**Mus musculus Snu13 (NHP2-like protein 1) (entries 1 to 207 of 415)**

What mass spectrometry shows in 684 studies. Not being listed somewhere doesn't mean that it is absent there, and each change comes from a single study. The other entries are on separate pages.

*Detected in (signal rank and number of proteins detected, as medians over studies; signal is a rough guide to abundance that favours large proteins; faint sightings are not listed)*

- hepatoma cells: rank 72 of 8600 (1 study)
- orthotopic ovarian tumor: rank 39 of 930 (1 study)
- marginal zone B cells: rank 140 of 4900 (1 study)
- splenic marginal zone B cells: rank 140 of 4900 (1 study)
- CGR8 cells: rank 180 of 6000 (1 study)
- spleen T cells: rank 130 of 3300 (1 study)
- activated splenocytes: rank 170 of 5000 (1 study)
- pluripotent stem cells: rank 220 of 7000 (1 study)
- Neuro-2a cells: rank 250 of 5200 (4 studies, 110 to 330)
- CD8+ T cells: rank 290 of 6500 (15 studies, middle half 220 to 380)
- pancreatic cancer cells: rank 310 of 7100 (1 study)
- kidney medullary cells: rank 240 of 4200 (1 study)
- small cell lung cancer cells: rank 280 of 5700 (1 study)
- inhibitory forebrain neurons: rank 240 of 3800 (1 study)
- pancreatic epithelial cells: rank 280 of 5400 (1 study)
- CD4+ T cells: rank 300 of 6100 (9 studies, middle half 200 to 350)
- J774A.1 cells: rank 300 of 5900 (1 study)
- splenic red pulp macrophages: rank 310 of 6400 (1 study)
- lung adenocarcinoma cells: rank 320 of 5500 (1 study)
- activated B cells: rank 430 of 7800 (2 studies, 410 to 440)
- induced regulatory T cells: rank 310 of 3800 (1 study)
- peritoneal exudate cells: rank 350 of 4700 (1 study)
- mammary tumor cells: rank 270 of 2800 (2 studies, 260 to 270)
- Hoxb8 progenitor cells: rank 360 of 4800 (1 study)
- hematopoietic progenitor cells: rank 430 of 6600 (1 study)
- cytotoxic T cells: rank 440 of 6600 (5 studies, 350 to 580)
- splenic CD4+ T cells: rank 220 of 1700 (1 study)
- embryonic stem cells: rank 380 of 4900 (26 studies, middle half 290 to 640)
- intestinal epithelial cells: rank 470 of 7300 (1 study)
- Hepa 1-6 cells: rank 500 of 7800 (1 study)
- bone marrow pro/pre-B cells: rank 370 of 4200 (1 study)
- macrophages: rank 430 of 5500 (2 studies, 400 to 470)
- primary myoblasts: rank 420 of 5000 (2 studies, 400 to 440)
- spleen B cells: rank 470 of 5900 (2 studies, 420 to 520)
- AML12 cells: rank 390 of 4100 (3 studies, 290 to 690)
- C2C12 myotubes: rank 380 of 3800 (3 studies, 360 to 560)
- cancer-associated fibroblasts: rank 460 of 5500 (1 study)
- IMG microglial cells: rank 560 of 7700 (2 studies, 420 to 700)
- cardiac outflow tract: rank 500 of 6200 (1 study)
- muscle stem cells: rank 490 of 5900 (2 studies, 220 to 760)
- forearm bone: rank 520 of 6400 (1 study)
- blood progenitor cells: rank 590 of 8300 (1 study)
- γδT17 cells: rank 510 of 6100 (1 study)
- astrocytes: rank 550 of 6800 (2 studies, 500 to 610)
- cecal submucosal edema: rank 310 of 2100 (1 study)
- T cells: rank 490 of 5100 (4 studies, 230 to 1500)
- fetal liver HSPCs: rank 420 of 3800 (1 study)
- RIL-175 cells: rank 310 of 1900 (1 study)
- head: rank 540 of 5800 (1 study)
- preCFU-E bone marrow progenitors: rank 470 of 4400 (1 study)
- Ba/F3 cells: rank 500 of 4900 (3 studies, 320 to 500)
- pelvis: rank 570 of 6100 (1 study)
- preMegE bone marrow progenitors: rank 470 of 4200 (1 study)
- BMA3.1A7 cells: rank 550 of 5500 (1 study)
- MutuDC cells: rank 590 of 6400 (1 study)
- embryonic fibroblasts: rank 510 of 4800 (26 studies, middle half 370 to 1000)
- peritoneal macrophages: rank 610 of 6800 (1 study)
- femur: rank 460 of 3700 (2 studies, 410 to 510)
- intestinal organoids: rank 510 of 4600 (3 studies, 480 to 780)
- leukemia stem cells: rank 600 of 6100 (2 studies, 320 to 880)
- BV-2 cells: rank 600 of 6000 (5 studies, 390 to 1100)
- preosteoclasts: rank 580 of 5600 (1 study)
- ovary: rank 650 of 6900 (2 studies, 190 to 1100)
- microglia: rank 610 of 6000 (9 studies, middle half 240 to 820)
- retinal progenitor cells: rank 550 of 4700 (1 study)
- neural progenitor cells: rank 540 of 4600 (2 studies, 280 to 810)
- embryonic cerebral cortex: rank 630 of 6200 (2 studies, 320 to 950)
- AML cells: rank 600 of 5600 (1 study)
- MEF cells: rank 580 of 5100 (1 study)
- NSC-34 cells: rank 650 of 6300 (1 study)
- Y1 cells: rank 480 of 3400 (1 study)
- gastric epithelial cells: rank 550 of 4400 (1 study)
- neocortex: rank 600 of 5100 (1 study)
- pre-B cells: rank 460 of 3000 (2 studies, 200 to 720)
- mIMCD-3 cells: rank 600 of 5100 (2 studies, 480 to 720)
- Pfa1 embryonic fibroblasts: rank 370 of 1900 (1 study)
- E0771 cells: rank 660 of 6000 (1 study)
- Hoxb8-derived macrophages: rank 610 of 5100 (2 studies, 540 to 690)
- N9 microglia: rank 680 of 6300 (1 study)
- somites: rank 750 of 7500 (1 study)
- RAW264.7 cells: rank 620 of 5100 (4 studies, 370 to 720)
- 3T3-L1 adipocytes: rank 480 of 3000 (1 study)
- neuroblastoma tumor: rank 790 of 8200 (2 studies, 420 to 1200)
- rod photoreceptors: rank 280 of 1100 (1 study)
- immortalized bone marrow-derived macrophages: rank 580 of 4400 (5 studies, 340 to 1500)
- Th17 cells: rank 600 of 4600 (2 studies, 460 to 740)
- anterior presomitic mesoderm: rank 770 of 7500 (1 study)
- B cells: rank 700 of 6000 (3 studies, 340 to 3900)
- LSK hematopoietic stem and progenitor cells: rank 360 of 1500 (1 study)
- thymus: rank 830 of 7800 (3 studies, 570 to 1600)
- bone marrow neutrophils: rank 560 of 3400 (3 studies, 500 to 1100)
- spermatocytes: rank 800 of 7000 (1 study)
- blastocyst: rank 620 of 4200 (5 studies, 290 to 1000)
- hematopoietic stem cells: rank 380 of 1500 (3 studies, 370 to 660)
- gastruloids: rank 690 of 5000 (1 study)
- cortical GFP-negative cells: rank 610 of 3900 (2 studies, 540 to 680)
- skin fibroblasts: rank 710 of 5400 (1 study)
- bone marrow inflammatory monocytes: rank 800 of 6700 (1 study)
- posterior presomitic mesoderm: rank 850 of 7400 (1 study)
- cultured microglia: rank 830 of 7000 (1 study)
- activated T cells: rank 470 of 2300 (1 study)
- Paneth cells: rank 680 of 4600 (1 study)
- calvaria: rank 680 of 4600 (1 study)
- CLU177 cells: rank 650 of 4100 (1 study)
- TtT/GF cells: rank 450 of 2000 (1 study)
- jejunum: rank 760 of 5400 (3 studies, 630 to 3500)
- natural killer cells: rank 700 of 4600 (2 studies, 220 to 1200)
- Th2 cells: rank 880 of 7200 (2 studies, 800 to 950)
- Paneth cells (Mus musculus with Salmonella enterica): rank 710 of 4600 (1 study)
- NCU10K cells: rank 650 of 3600 (1 study)
- Pfa1 cells: rank 690 of 4100 (1 study)
- glomeruli: rank 1100 of 9700 (1 study)
- T-cell blasts: rank 710 of 4100 (1 study)
- intestine: rank 970 of 7600 (3 studies, 470 to 970)
- hepatocytes: rank 800 of 5300 (4 studies, 380 to 2100)
- naive CD4+ T cells: rank 540 of 2300 (2 studies, 310 to 760)
- EpH4 cells: rank 480 of 1800 (1 study)
- spleen: rank 890 of 6300 (12 studies, middle half 420 to 1300)
- cone photoreceptors: rank 380 of 1100 (1 study)
- spermatogonia: rank 870 of 5900 (2 studies, 740 to 1000)
- spinal cord macrophages: rank 1000 of 8400 (1 study)
- NIH-3T3 cells: rank 770 of 4600 (8 studies, middle half 590 to 850)
- stomach: rank 1000 of 7700 (3 studies, 740 to 1300)
- lymph node T cells: rank 960 of 7000 (1 study)
- pancreas: rank 970 of 7000 (3 studies, 290 to 1400)
- mast cells: rank 960 of 6600 (1 study)
- prostate: rank 660 of 3100 (2 studies, 570 to 740)
- pancreatic beta cells: rank 620 of 2700 (2 studies, 390 to 840)
- CT26 cells: rank 550 of 2100 (1 study)
- reprogrammed hepatocytes: rank 740 of 3800 (1 study)
- renal proximal tubule cells: rank 550 of 2000 (1 study)
- small intestine: rank 1000 of 6900 (1 study)
- neural stem cells: rank 770 of 4000 (3 studies, 700 to 860)
- cerebellum: rank 960 of 6000 (8 studies, middle half 690 to 1000)
- bone marrow monocytes: rank 800 of 4100 (1 study)
- colon (Mus musculus with Citrobacter rodentium): rank 860 of 4700 (1 study)
- intestinal crypts: rank 770 of 3800 (2 studies, 580 to 950)
- round spermatids: rank 990 of 6100 (2 studies, 860 to 1100)
- cochlea: rank 460 of 1300 (1 study)
- back skin dermis: rank 560 of 1900 (1 study)
- large intestine: rank 1100 of 7300 (1 study)
- LM3 cells: rank 990 of 5800 (1 study)
- peritoneal mast cells: rank 900 of 4700 (1 study)
- bone marrow: rank 880 of 4400 (4 studies, 520 to 1300)
- retina: rank 810 of 3800 (14 studies, middle half 620 to 1300)
- lens: rank 740 of 3100 (2 studies, 670 to 810)
- colon epithelial cells: rank 930 of 4700 (5 studies, 610 to 4000)
- MIN6 cells: rank 1000 of 5600 (2 studies, 790 to 1300)
- bone marrow stromal cells: rank 390 of 800 (1 study)
- morula: rank 690 of 2400 (4 studies, 650 to 1900)
- Hoxb8-FL cells: rank 710 of 2600 (1 study)
- bone marrow-derived macrophages: rank 1000 of 5100 (11 studies, middle half 790 to 1400)
- calvarial osteoblasts: rank 980 of 4800 (1 study)
- fibroblasts: rank 1100 of 6400 (2 studies, 390 to 1900)
- bEnd.3 cells: rank 1000 of 5300 (2 studies, 870 to 1200)
- blood myeloid cells: rank 1100 of 6000 (1 study)
- dentate gyrus granule cell layer: rank 880 of 3700 (1 study)
- Renca cells: rank 440 of 920 (1 study)
- iKras PDAC cells: rank 1000 of 5100 (1 study)
- glomerulus: rank 1100 of 5100 (4 studies, 460 to 2300)
- kidney abscess (Mus musculus with Staphylococcus aureus): rank 680 of 2100 (1 study)
- muscle satellite cells: rank 780 of 2700 (1 study)
- testis: rank 1100 of 5500 (8 studies, middle half 730 to 1500)
- small intestine epithelium: rank 1000 of 4200 (2 studies, 600 to 1400)
- lung neutrophils: rank 980 of 3800 (1 study)
- lung tumor: rank 1100 of 5000 (2 studies, 1100 to 1200)
- osteoclasts: rank 940 of 3400 (1 study)
- cortical thymic epithelial cells: rank 880 of 2900 (1 study)
- adipose tissue: rank 1300 of 6500 (1 study)
- epididymal white adipose tissue: rank 1300 of 6200 (3 studies, 1100 to 1800)
- spinal cord neural stem cells: rank 1200 of 5400 (1 study)
- hypothalamus: rank 1300 of 6000 (7 studies, 970 to 1500)
- pancreatic islets: rank 1300 of 5900 (5 studies, 750 to 1700)
- immortalized macrophages: rank 1000 of 3400 (2 studies, 800 to 1200)
- gonadal white adipocytes: rank 1500 of 7600 (1 study)
- tail tendon: rank 840 of 2300 (1 study)
- Hoxb8-derived neutrophils: rank 1100 of 3900 (1 study)
- bone marrow-derived dendritic cells: rank 940 of 2900 (2 studies, 840 to 1000)
- cortical neurons: rank 1300 of 5200 (8 studies, middle half 570 to 1700)
- oocytes: rank 1200 of 4700 (2 studies, 760 to 1700)
- colon crypt stem cells: rank 710 of 1600 (1 study)
- lung: rank 1400 of 5800 (17 studies, middle half 1200 to 1900)
- heart endothelial cells: rank 510 of 820 (1 study)
- blood basophils: rank 1100 of 3700 (1 study)
- cortical projection neurons: rank 700 of 1400 (1 study)
- ear dermis: rank 820 of 2000 (1 study)
- neural retina: rank 1500 of 6200 (2 studies, 510 to 2400)
- liver: rank 1300 of 5100 (77 studies, middle half 1100 to 1900)
- bone marrow-derived macrophages (Mus musculus with Mycobacterium avium): rank 860 of 2100 (1 study)
- cecum: rank 1200 of 4200 (1 study)
- RAW264.7 cells (Mus musculus with Streptococcus suis): rank 1000 of 2800 (1 study)
- LLC cells: rank 1400 of 5500 (1 study)
- lung fibroblasts: rank 1600 of 7100 (1 study)
- dentate gyrus: rank 1300 of 4700 (1 study)
- olfactory bulb: rank 1200 of 3600 (3 studies, 690 to 1500)
- liver sinusoidal endothelial cells: rank 1600 of 6500 (1 study)
- C2C12 cells: rank 1500 of 6100 (2 studies, 460 to 2600)
- forebrain excitatory neurons: rank 1400 of 4700 (1 study)
- colon epithelium (Mus musculus with Citrobacter rodentium): rank 1600 of 6300 (1 study)
- pancreatic cancer organoids: rank 1400 of 5100 (1 study)
- bone marrow-derived dendritic cells (Mus musculus with Murine coronavirus): rank 1000 of 2600 (1 study)
- colon absorptive progenitor cells: rank 820 of 1600 (1 study)
- liver-recruited macrophages: rank 1400 of 4600 (1 study)
- gonadal adipose tissue: rank 1600 of 6400 (1 study)
- brainstem: rank 1400 of 5000 (2 studies, 1200 to 1700)
- embryo: rank 1500 of 5400 (2 studies, 600 to 2400)
- alveolar type 2 cells: rank 1300 of 3700 (1 study)